Ubiquinol-cytochrome c reductase core protein 1 (UQCRC1), Felis catus

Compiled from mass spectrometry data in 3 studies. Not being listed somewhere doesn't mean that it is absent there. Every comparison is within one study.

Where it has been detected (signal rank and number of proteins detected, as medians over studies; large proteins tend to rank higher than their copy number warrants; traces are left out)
- heart [rank 46 of 530 (1 study)]
- skeletal muscle [rank 190 of 2100 (1 study)]
- oocytes [rank 770 of 3200 (1 study)]
- connective tissue [rank 1300 of 1800 (1 study)]